## Xenopus laevis etaa1 (ETAA1, ATR kinase activator L homeolog)

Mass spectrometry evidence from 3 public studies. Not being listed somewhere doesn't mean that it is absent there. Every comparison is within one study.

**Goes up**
sperm chromatin re-isolated from Xenopus laevis egg extract | UV-C irradiated DNA vs untreated DNA | 3.1× (n=4)
chromatin-bound proteins from sperm chromatin incubated in Xenopus laevis egg extract | UV-C (2000 J/m2) treated vs untreated sperm chromatin, both in mock-depleted extract | 63× (n=4)

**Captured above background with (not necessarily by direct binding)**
DNA-bead pull-downs from Xenopus laevis egg extract | DNA beads vs control | 7.1× (n=4)